Title: CELE_Y37E11B.5, tRNA-dihydrouridine(47) synthase, Caenorhabditis elegans

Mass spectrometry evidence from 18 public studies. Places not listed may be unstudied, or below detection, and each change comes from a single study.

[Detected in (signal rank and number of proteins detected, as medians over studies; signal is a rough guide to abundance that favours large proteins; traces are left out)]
- whole animal; no. 1400 of 5000 (3 studies, 1300 to 2500)
- embryo; no. 870 of 1900 (1 study)
- young adult; no. 2200 of 5200 (2 studies, 2100 to 2400)
- whole organism; no. 2200 of 4500 (5 studies, 1800 to 2200)
- whole body; no. 2400 of 5100 (5 studies, 1300 to 2800)

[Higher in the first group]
- daf-2(e1370) vs wild type, both at day 15 of adulthood, in whole adult C. elegans worms: 2x (n=4)

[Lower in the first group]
- adult day 5 vs adult day 1, in single whole adult Caenorhabditis elegans worms: 1.5x (n=11)
- day 6 vs day 0, wild type, in insoluble protein aggregates from Caenorhabditis elegans: 1.7x (n=3)
- day 15 vs day 1 of adulthood, wild type, in whole adult C. elegans worms: 1.7x (n=4)

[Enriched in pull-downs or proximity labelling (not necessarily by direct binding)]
- UV-crosslinked vs non-crosslinked oligo(dT) capture, wild type, in oligo(dT) pull-downs from young adult wild-type Caenorhabditis elegans worms: 20x (n=2)